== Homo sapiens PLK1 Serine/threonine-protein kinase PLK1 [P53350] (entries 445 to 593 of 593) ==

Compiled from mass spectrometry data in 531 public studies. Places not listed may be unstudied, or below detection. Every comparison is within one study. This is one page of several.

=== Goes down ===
human KOLF2.1J iPSCs differentiated into neurons in culture; day 7 of neuronal differentiation vs undifferentiated iPSCs: 30× (n=5)
human KOLF2.1J iPSCs differentiated into neurons in culture; day 10 of neuronal differentiation vs undifferentiated iPSCs: 17× (n=5)
human KOLF2.1J iPSCs differentiated into neurons in culture; day 14 of neuronal differentiation vs undifferentiated iPSCs: 35× (n=5); this study has 2 more such comparisons
human NGN3-inducible iPSC-derived neurons (NGN3m line) differentiated in culture; day 3 vs day 0 of doxycycline-induced NGN3 differentiation: 1.9× (n=3)
human NGN3-inducible iPSC-derived neurons (NGN3m line) differentiated in culture; day 5 vs day 0 of doxycycline-induced NGN3 differentiation: 5.2× (n=3)
human NGN3-inducible iPSC-derived neurons (NGN3m line) differentiated in culture; day 5 vs day 3 of doxycycline-induced NGN3 differentiation: 2.9× (n=3)
human Ff-I01 iPSCs differentiated into hepatocyte-like cells in 2D culture; day 4 of differentiation vs day 0 iPSCs: 4.4× (n=2)
human Ff-I01 iPSCs differentiated into hepatocyte-like cells in 2D culture; day 7 of differentiation vs day 0 iPSCs: 4.1× (n=3)
human Ff-I01 iPSCs differentiated into hepatocyte-like cells in 2D culture; day 9 of differentiation vs day 0 iPSCs: 2.7× (n=3)
human Ff-I01 iPSCs differentiated into hepatocyte-like cells in 2D culture; day 11 of differentiation vs day 0 iPSCs: 5.7× (n=3); this study has 3 more such comparisons
human JeKo-1 mantle cell lymphoma cells with CRISPR activation; CTL019 CAR-T cells (3 days) vs no CAR-T cells, non-targeting control: 1.9× (n=3)
human K029A melanoma cells; pitavastatin (24 h) vs DMSO, in BRAF-inhibitor resistant cells: 2.5× (n=3)
chronically BRAF-inhibitor adapted human K029A melanoma cells; pitavastatin (24 h) vs DMSO, in LacZ-expressing cells: 1.7× (n=3)
human K562 cells with SNORD127 gene inactivated; PMA vs untreated, in SNORD127-inactivated cells: 3.3× (n=3)
human K562 cells with SNORD98 gene inactivated; PMA vs untreated, in SNORD98-inactivated cells: 3.9× (n=4)
human K562 cells with SNORD91A gene inactivated; PMA vs untreated, in SNORD91A-inactivated cells: 5.2× (n=4)
lysosomes isolated by Lyso-IP from human K562 CRISPRi cells (total lysosomal extract); ATP6V1E1 knockdown vs non-targeting control: 1.7× (n=3)
human K562 chronic myeloid leukemia cells and their imatinib-resistant derivative ImR; imatinib vs untreated in K562: 1.5× (n=4)
immortalized human KM155C25 skeletal muscle satellite cells; differentiation day 1 (24 h) vs proliferating myoblasts (day -1): 2.7× (n=3)
immortalized human KM155C25 skeletal muscle satellite cells; differentiation day 2 (48 h) vs proliferating myoblasts (day -1): 3.1× (n=3)
immortalized human KM155C25 skeletal muscle satellite cells; differentiation day 3 (72 h) vs proliferating myoblasts (day -1): 3.2× (n=3)
immortalized human KM155C25 skeletal muscle satellite cells; differentiation day 4 (96 h) vs proliferating myoblasts (day -1): 3.2× (n=3)
human LNCaP prostate cancer cells vs human RWPE-1 benign prostate epithelial cells; LNCaP prostate cancer cells vs benign RWPE-1 cells, both in MEM: 1.9× (n=3)
human LNCaP cells; compound T (48 h) vs DMSO: 6.7× (n=3)
human LUHMES cells differentiated towards neurons in culture; day 15 of differentiation vs day 0, wild type: quantified only in WT day 0 (n=3)
human MCF7 breast cancer cells; STARD7 shRNA knockdown vs control shRNA: quantified only in control (n=3)
human MDA-MB-231 breast cancer cells; CD44 siRNA knockdown vs control: 1.3× (n=3)
human MDA-MB-231 breast cancer cells; palbociclib (7 days) vs DMSO, in serum-containing medium: 2.7× (n=2)
human MDA-MB-231 breast cancer cells; palbociclib (7 days) vs DMSO, serum-free medium for the last 24 h: 2.2× (n=3)
human MDA-MB-231 breast cancer cells; WEHI-092 (10 µM, 24 h) vs DMSO: 1.9× (n=5)
human MDA-MB-231 breast cancer cells; WEHI-092 (6 h) vs DMSO: 1.7× (n=5)
human MDA-MB-231 breast cancer cells; WEHI-092 (24 h) vs DMSO: 1.9× (n=5)
Mel-167 circulating melanoma tumor cell line with doxycycline-inducible CTTN shRNA; doxycycline-induced CTTN knockdown vs uninduced: 3× (n=3)
human MIA PaCa-2 pancreatic cancer cells; JPH203 vs untreated: 1.8× (n=3)
human MM.1S multiple myeloma cells; palbociclib (24 h) vs DMSO: 2.3× (n=2)
human MM.1S multiple myeloma cells; YKL-06-102 (24 h) vs DMSO: 2.1× (n=2)
human MM.1S multiple myeloma cells; E14 (1 µM, 18 h) vs DMSO: 2.8× (n=4)
human MO3.13 oligodendroglial cell line; PMA (96 h) vs untreated: 1.6× (n=3)
extracellular vesicles secreted by human MOLM-14 acute myeloid leukemia cells; 100 nM crenolanib vs DMSO control: 2.5× (n=3)
extracellular vesicles secreted by human MOLM-14 acute myeloid leukemia cells; 10 nM crenolanib plus 50 nM HPI-1 vs DMSO control: 2× (n=3)
human MV4-11 leukemia cells; PROTAC 43 (100 nM, 5 h) vs DMSO: 1.5× (n=4)
human MV4-11 leukemia cells; PROTAC 5a1 plus PROTAC 43 pretreatment vs DMSO pretreatment, both followed by a1dj (10 nM, 2 h): 1.7× (n=4)
human NB1 neuroblastoma cells; ALKAL2 with lorlatinib vs ALKAL2 alone, 24 h: 1.7× (n=2)
human NCI-H1944 lung adenocarcinoma cells; IFN-γ (48 h) vs no IFN-γ, both with negative control siRNA: 1.4× (n=3)
human NCI-H1944 lung adenocarcinoma cells; IFN-γ (24 h) vs no IFN-γ, both with PTP4A1 siRNA: 1.8× (n=3)
human NCI-H1944 lung adenocarcinoma cells; IFN-γ (48 h) vs no IFN-γ, both with PTP4A1 siRNA: 1.9× (n=3)
human NCI-H660 cells; compound T (48 h) vs DMSO: 1.5× (n=3)
3D neural stem cell spheroids derived from human SBAD2 iPSCs by neural induction vs human SBAD2 induced pluripotent stem cells; day 21 neural stem cells vs day 0 iPSCs: quantified only in hiPSC D0 (n=5)
human OMM2.5 uveal melanoma cells expressing Cas9 with a doxycycline-inducible CDS2 sgRNA; doxycycline-induced CDS2 knockout vs DMSO vehicle: 4.2× (n=3)
human OPM2 multiple myeloma cells; 3 nM carfilzomib (16 h) vs DMSO: 1.5× (n=3)
human high-grade serous ovarian cancer cells; BCL2 inhibitor (72 h) vs DMSO: quantified only in DMSO (n=3)
human high-grade serous ovarian cancer cells; MEK inhibitor (72 h) vs DMSO: quantified only in DMSO (n=3)
human PANC-1 pancreatic cancer cells; RMC-7977 (24 h) vs DMSO: 2.6× (n=3)
human PANC-1 pancreatic cancer cells; RMC-7977 (168 h) vs DMSO: 2.3× (n=3)
human PANC-1 pancreatic cancer cells; P3H1 siRNA vs control siRNA: 2.4× (n=3)
human pancreatic ductal adenocarcinoma cells; sotorasib (3 days) vs DMSO: 1.6× (n=3)
human PaTu-8902 pancreatic cancer cells; 5 uM brequinar (24 h) vs DMSO: 1.5× (n=3)
human PaTu-8902 pancreatic cancer cells; 5 uM brequinar (7 days) vs DMSO: 1.7× (n=3)
human PaTu-8988T pancreatic cancer cells; 5 uM brequinar (24 h) vs DMSO: 1.6× (n=3)
human PC3 cells; compound T (48 h) vs DMSO: 5.9× (n=3)
human PC-3 prostate cancer cells; β-boswellic acid (50 µM, 48 h) vs untreated: 2.8× (n=3)
human POE Ewing sarcoma cells with doxycycline-inducible EWSR1-FLI1 shRNA; doxycycline-induced EWSR1-FLI1 knockdown vs untreated: 2× (n=3)
human RD-ES Ewing sarcoma cells with doxycycline-inducible EWSR1-FLI1 shRNA; doxycycline-induced EWSR1-FLI1 knockdown vs untreated: 1.7× (n=3)
human ReNcell neural stem cells differentiated into neurons; day 3 vs day 0 of neuronal induction, 2D culture: 8.9× (n=2)
human ReNcell neural stem cells differentiated into neurons; day 8 vs day 0 of neuronal induction, 2D culture: 6.6× (n=2)
human ReNcell neural stem cells differentiated into neurons; day 18 vs day 0 of neuronal induction, 2D culture: 4.8× (n=2)
human ReNcell neural stem cells differentiated into neurons; day 3 vs day 0 of neuronal induction, 3D culture: 1.5× (n=2)
human SK-ES-1 Ewing sarcoma cells with doxycycline-inducible EWSR1-FLI1 shRNA; doxycycline-induced EWSR1-FLI1 knockdown vs untreated: 2.4× (n=3)
human pluripotent stem cells differentiating into cerebral organoids; 4 days vs 0 min of differentiation: 1.3× (n=4)
human pluripotent stem cells differentiating into cerebral organoids; 8 days vs 0 min of differentiation: 1.7× (n=4)
human SU-DHL-6 diffuse large B cell lymphoma cells; DOT1L inhibitor plus EZH2 inhibitor vs DMSO: 1.7× (n=4)
human SW1222 colorectal cancer cells; hypoxia vs normoxia, both at pH 6.4: 2.1× (n=3)
human SW1222 colorectal cancer cells; acidic pH 6.4 vs pH 7.4, both in hypoxia: 2.2× (n=3)
human SW620 colorectal cancer cells; oxaliplatin vs untreated, both with OGT knockdown: 7.5× (n=3)
human SW620 colorectal adenocarcinoma cells vs human SW480 colorectal adenocarcinoma cells; SW620 vs SW480 cells: 1.6× (n=3)
human THP-1 cells; Semliki Forest virus infection vs mock: 1.9× (n=4)
human naive pluripotent stem cells differentiated in 2D culture toward trophectoderm; 2% DMSO vs N2B27 medium without DMSO: 2.2×
human U1 promonocytic cells latently infected with HIV-1; DON plus prostratin vs untreated: 1.3× (n=3)
human U2OS osteosarcoma cells; Nutlin-3a (24 h) vs DMSO, in parental cells: 3.9× (n=10)
human U2OS osteosarcoma cells; Nutlin-3a (24 h) vs DMSO, in RFX7 knock-out cells: 9.2× (n=10)
human U937 promonocytic cells; DON vs untreated: 1.7× (n=3)
human U937 promonocytic cells; DON plus prostratin vs untreated: 1.7× (n=3)
human VL-17A cells (HepG2 derivative overexpressing alcohol dehydrogenase and CYP2E1); 100 mM ethanol for 48 h vs untreated: 2.1× (n=5)
human WERI-RB1 retinoblastoma cells; etoposide-resistant WERI-ETOR vs parental WERI-RB1: 2.8× (n=5)

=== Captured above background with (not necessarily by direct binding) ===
glutathione-Sepharose pull-downs from human 293T cell lysate; GST-Spike tail (1237-1273) pull-down vs GST alone: 110× (n=3)
glutathione-Sepharose pull-downs from human 293T cell lysate; GST-Spike distal tail (1255-1273) pull-down vs GST alone: 27× (n=3)
streptavidin pull-downs of biotinylated proteins from human AD-293 cells transiently expressing BirA* fusions, grown with biotin; BirA*-TLK2 pull-down vs BirA* alone: 6.2× (n=9)
anti-V5 pull-downs from human COV318 ovarian cancer cells; V5-CT45 pull-down vs V5 alone: quantified only in COV318 V5-CT45 (n=3)
anti-HA pull-downs from human cultured cells arrested in mitosis with nocodazole and treated with BI-2536; PLK1-3HA pull-down vs control pull-down: 52× (n=6)
anti-RING1B pull-downs from human fibroblasts vs anti-IgG pull-downs from human fibroblasts; RING1B pull-down vs IgG control, cycling cells: quantified only in Cycling RING1B (n=3)
BioID streptavidin pull-downs of BirA*-GR from human Flp-In T-REx 293 cells vs streptavidin pull-downs of BirA* control from human Flp-In T-REx 293 cells; BirA*-GR pull-down vs BirA* alone, both with dexamethasone: 12× (n=2)
GFP-Trap pull-downs from human HEK-293 T-REx Flp-In cells; GFP-METTL9 pull-down vs GFP alone: quantified only in GFP-METTL9 (n=3)
streptavidin pull-downs from human HEK293 cells; EHMT2-BirA*Flag pull-down vs BirA*Flag alone: 4.2× (n=3)
StrepTactin pull-downs from doxycycline-induced human HEK 293 cells overexpressing a Strep-HA-tagged bait; SLC4A4 pull-down vs GFP alone: quantified only in SLC4A4 (n=2)
GFP-Trap pull-downs from human HEK293 cells overexpressing EGFP-tagged constructs; EGFP-MAST1 truncation mast27 pull-down vs EGFP alone: 31× (n=3)
GFP-Trap pull-downs from human HEK293 cells overexpressing EGFP-tagged constructs; EGFP-MAST1 truncation mast116 pull-down vs EGFP alone: 15× (n=3)
streptavidin pull-downs of biotinylated proteins from human HEK293T cells; N-terminal BirA-PAX3-FOXO1 proximity labelling vs BirA alone: 33× (n=4)
streptavidin pull-downs of biotinylated proteins from human HEK293T cells; C-terminal BirA-PAX3-FOXO1 proximity labelling vs BirA alone: 23× (n=4)
anti-FLAG pull-downs from human HEK293T cells; FLAG-GABARAPL1 Y49A/L50A mutant pull-down vs control: 9.9× (n=2)
anti-GFP chromatin pull-downs from human HEK293T cells with doxycycline-induced GFP-tagged protein; ZBTB7A-GFP pull-down vs GFP alone: quantified only in ZBTB7A-GFP (n=2)
streptavidin pull-downs of biotinylated proteins from human HEK293T cells expressing BioID-Myc constructs; BioID-Myc-EYA4 pull-down vs BioID-Myc alone: 12× (n=4)
Virotrap particle anti-FLAG pull-downs from human HEK293T cells; PXN full-length pull-down vs eDHFR control: 2.2× (n=3)
streptavidin pull-downs of biotinylated proteins from human HEK-293T cells transduced with lentiviral constructs; TurboID::SQSTM1 pull-down vs TurboID alone: 5.7× (n=4)
Strep-Tactin pull-downs from human HEK293T cells; AKAP2 pull-down vs empty vector pull-down: 13× (n=3)
anti-FLAG pull-downs from human HEK293T cells expressing dCas9 and a CXCR4-targeting gRNA; MCP-BEL1-VP16x2 pull-down vs unfused MCP pull-down: quantified only in BEL1-VP16x2 (n=4)
anti-FLAG pull-downs from human HEK293T cells expressing dCas9 and a CXCR4-targeting gRNA; MCP-VP16x2-BEL1 pull-down vs unfused MCP pull-down: quantified only in VP16x2-BEL1 (n=4)
anti-FLAG pull-downs from human HEK293T cells expressing dCas9 and a CXCR4-targeting gRNA; MCP-VIRF2-ICP4-11-MLLx3 pull-down vs unfused MCP pull-down: quantified only in VIRF2-ICP4-MLLx3 (n=4)
anti-FLAG pull-downs from human umbilical vein endothelial cells (HUVECs) transduced with adenovirus; FLAG-TAZ S89A pull-down vs GFP control pull-down: 2.8× (n=3)
ChIP pull-downs of crosslinked chromatin from human Jurkat cells; MYB ChIP vs IgG ChIP, both dTAG-treated: quantified only in dTAG MYB (n=4)
anti-GFP pull-downs from human MDA-MB-231 breast cancer cells stably expressing GFP or GFP-PRICKLE1; GFP-PRICKLE1 pull-down vs GFP alone: quantified only in GFP-PRICKLE1 (n=2)
anti-HA immunoprecipitates from thymidine-synchronized S-phase human MV4-11 cells; HA-AURORA A pull-down vs empty vector control: quantified only in AURKA bait (n=2)
anti-V5 pull-downs from human OVCAR5 ovarian cancer cells; V5-CT45 pull-down vs V5 alone: 2.5× (n=3)
affinity purifications from human OVCAR5 cells; PPP4R3A-Venus vs Venus alone, V5 control cells, untreated: 2.6× (n=3)
anti-BCOR and control IgG immunoprecipitates from low-passage human retinoblastoma cell lines; BCOR pull-down vs IgG control: 14× (n=3)
streptavidin pull-downs of biotinylated proteins from human U87-MG cells expressing doxycycline-induced MX2 constructs with TurboID; MX2-TurboID fusion vs TurboID released from MX2 (T2A control), no interferon: 2.7× (n=4)
streptavidin pull-downs of biotinylated proteins from human U87-MG cells expressing doxycycline-induced MX2 constructs with TurboID; MX2-TurboID fusion vs TurboID released from MX2 (T2A control), both infected with HSV-1: 2.3× (n=4)

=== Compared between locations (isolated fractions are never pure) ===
Homo sapiens cultured cells; nucleus vs cytoplasm in mock-infected cells: 6.7× higher (n=4)
Homo sapiens; fibroblasts vs iPSCs: 3.5× lower (n=3)
Homo sapiens; foreskin fibroblasts vs H9 embryonic stem cells: 2.1× lower (n=3)
Homo sapiens; foreskin fibroblasts vs HS980 embryonic stem cells: 2.6× lower (n=3)
Homo sapiens foreskin fibroblasts; nuclear vs cytoplasmic fraction, mock-infected: 2.4× higher (n=3)
Homo sapiens; immortalized HCMEC/D3 cells vs primary HBMVEC: 4.2× higher (n=3)
Homo sapiens HEK293F cells; nuclear fraction vs cytoplasmic fraction: 2.2× higher (n=4)
Homo sapiens; HepG2 cells vs PH5CH hepatocytes: 3.7× lower (n=3)
Homo sapiens; HLE cells vs PH5CH hepatocytes: 1.8× lower (n=3)
Homo sapiens; HT-29 cells vs iPSCs: 2× lower (n=3)
Homo sapiens; HUVECs vs iPSCs: 21× lower (n=3)
extracellular vesicles from conditioned medium of human Jurkat cells; 30,000 g pellet vs 10,000 g pellet: 2.9× lower (n=3)
extracellular vesicles from conditioned medium of human Jurkat cells; 100,000 g pellet vs 10,000 g pellet: 4.9× lower (n=3)
extracellular vesicles from human MDA-MB-231 breast cancer cells; MoVes vs small EVs: 1.6× higher (n=3)
human neural stem cells; nucleus vs whole cell input: 2.3× higher (n=4)
human neural stem cells; nucleus vs cytosol: 2.6× higher (n=4)
Homo sapiens; RKO cells vs iPSCs: 2.6× lower (n=3)
human SW620 colorectal cancer cells; small membrane-bound remnants vs cell lysate: 35× higher (n=3)

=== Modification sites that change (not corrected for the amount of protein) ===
K358 acetylation (P53350): human HAP1 cells; HDAC3 knockout with catalytically inactive HDAC3 vs wild type: 1.4× higher (n=3)
S2 phosphorylation (P53350): human retinal pigment epithelial cells; okadaic acid vs untreated: 3.3× higher (n=3)
T210 phosphorylation (P53350): human A549 cells; HBSS starvation (1 h) vs fed DMEM: 1.6× lower (n=6)
T210 phosphorylation (P53350): human BE(2)-C MYCN-amplified neuroblastoma cells; vincristine vs untreated: 2.6× higher (n=3)
T210 phosphorylation (P53350): human cardiac myocytes (HCM) in culture; 10% serum (10 min) vs untreated: 34× lower (n=4)
T210 phosphorylation (P53350): human HCT116 cells; Salmonella infection (30 min) vs uninfected: 2× lower (n=3)
T210 phosphorylation (P53350): human HCT116 cells; Salmonella infection (2 h) vs uninfected: 2.3× lower (n=3)
T210 phosphorylation (P53350): human HMEC-1 microvascular endothelial cells; calcium ionophore-derived EVs (30 min) vs PBS: 1.8× lower (n=3)
T210 phosphorylation (P53350): human OVCAR5 ovarian cancer cells; cisplatin for 24 h vs untreated, V5 control cells: 2.8× lower (n=4)
T210 phosphorylation (P53350): human OVCAR5 ovarian cancer cells; cisplatin for 24 h vs untreated, V5-CT45 cells: 2.1× lower (n=4)
T210 phosphorylation (P53350): human PANC-1 pancreatic carcinoma cells; vvDD-IL2 vaccinia virus infection vs mock: 3.1× lower (n=4)
T210 phosphorylation (P53350): human SW-480 colorectal adenocarcinoma cells; LB-100 (4 µM, 12 h) vs untreated: 1.9× higher (n=4)
T214 phosphorylation (P53350): human HCT116 cells; Salmonella infection (30 min) vs uninfected: 2× lower (n=3)
T214 phosphorylation (P53350): human HCT116 cells; Salmonella infection (2 h) vs uninfected: 2.3× lower (n=3)
T214 phosphorylation (P53350): human U2OS osteosarcoma cells; ionizing irradiation vs untreated, RNA-Bee lysis: 1.8× lower (n=3)